## brlR – Transcriptional regulator BrlR in Pseudomonas aeruginosa [Q9HUT5]

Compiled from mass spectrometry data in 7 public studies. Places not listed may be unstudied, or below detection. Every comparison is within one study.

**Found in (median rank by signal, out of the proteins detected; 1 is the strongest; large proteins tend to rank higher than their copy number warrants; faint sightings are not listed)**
* cultured cells | #1600 of 3000 (7 studies, 960 to 2300)

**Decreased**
* Pseudomonas aeruginosa cultured in LB medium to early stationary phase; oxaborole-resistant mutant 5 vs wild type: 1.8x (n=4)
* Pseudomonas aeruginosa cultured in LB medium to early stationary phase; oxaborole-resistant mutant 7 vs wild type: 1.6x (n=4)
* Pseudomonas aeruginosa cultured in LB medium to early stationary phase; oxaborole-resistant mutant 10 vs wild type: 2.4x (n=4)
* Pseudomonas aeruginosa cultured in LB medium to early stationary phase; oxaborole-resistant mutant 11 vs wild type: 2.2x (n=4)